== 65 kDa phosphoprotein (UL83) in Human cytomegalovirus [Q6SW59] ==

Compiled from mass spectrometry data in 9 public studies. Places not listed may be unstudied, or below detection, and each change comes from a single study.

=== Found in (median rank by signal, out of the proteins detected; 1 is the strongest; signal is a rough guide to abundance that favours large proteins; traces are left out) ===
- HFFF2 cells (Homo sapiens with Human betaherpesvirus 5)  #18 of 6800 (1 study)
- fibroblasts (Homo sapiens with human cytomegalovirus)  #34 of 6600 (1 study)
- HFFF-TERT fibroblasts (Homo sapiens with human cytomegalovirus)  #100 of 5800 (1 study)
- HFFF-TERT fibroblasts (Homo sapiens with Human betaherpesvirus 5)  #130 of 7000 (2 studies, 13 to 260)

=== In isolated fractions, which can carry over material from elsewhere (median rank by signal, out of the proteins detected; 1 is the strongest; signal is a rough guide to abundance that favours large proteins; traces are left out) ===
- virions (Human betaherpesvirus 5 with Homo sapiens)  #1 of 2300 (2 studies)
- fibroblasts, virions (human cytomegalovirus with Homo sapiens)  #1 of 400 (1 study)
- HF-TERT fibroblasts, cell surface (Homo sapiens with human cytomegalovirus)  #40 of 1700 (1 study)